Aminopeptidase (VIT_04s0008g01430) in Vitis vinifera

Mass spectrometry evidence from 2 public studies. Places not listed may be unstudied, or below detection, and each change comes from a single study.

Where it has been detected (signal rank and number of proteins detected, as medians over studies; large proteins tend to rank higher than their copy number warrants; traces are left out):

• berry skin [no. 120 of 1000 (1 study)]
• berry skin (Vitis vinifera with Vitis berlandieri with Vitis riparia) [no. 140 of 1000 (1 study)]
• berry skin (Vitis vinifera with Vitis labrusca) [no. 130 of 820 (1 study)]
• berry mesocarp [no. 710 of 1400 (1 study)]

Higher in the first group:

• berry mesocarp of Niagara Rosada grapevine | veraison vs pre-veraison | 2.4x (n=3)

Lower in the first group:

• berry mesocarp of Niagara Rosada grapevine | post-veraison vs veraison | 2x (n=3)